Putative multicopper oxidase GMC1 (GMC1) in Saccharomyces cerevisiae

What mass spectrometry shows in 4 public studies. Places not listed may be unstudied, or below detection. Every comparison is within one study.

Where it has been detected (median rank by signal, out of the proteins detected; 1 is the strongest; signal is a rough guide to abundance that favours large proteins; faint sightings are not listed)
meiotic cells [no. 1300 of 2600 (1 study)]
cultured cells [no. 2200 of 3800 (2 studies, 2000 to 2400)]

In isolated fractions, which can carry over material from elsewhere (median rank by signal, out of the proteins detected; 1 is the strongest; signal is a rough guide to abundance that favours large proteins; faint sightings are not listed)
cultured cells, ER membranes, Rtn1 immunoisolation [no. 380 of 1600 (1 study)]

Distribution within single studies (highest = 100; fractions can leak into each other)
fractions of cultured cells: ER membranes, Rtn1 immunoisolation 100, carbonate-washed membranes 24, crude membranes 12, whole 6

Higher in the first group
tunicamycin (4 h) vs untreated, in wild-type Saccharomyces cerevisiae cells grown in SCD medium: quantified only in WT tunicamycin 4 h (n=4)

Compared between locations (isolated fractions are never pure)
Elo3-isolated ER membranes vs whole cell lysate, in Saccharomyces cerevisiae cells expressing Elo3 bait grown in SCD complete medium: 12× higher (n=3)
Rtn1-isolated ER membranes vs whole cell lysate, in Saccharomyces cerevisiae cells expressing Rtn1 bait grown in SCD complete medium: 9.5× higher (n=3)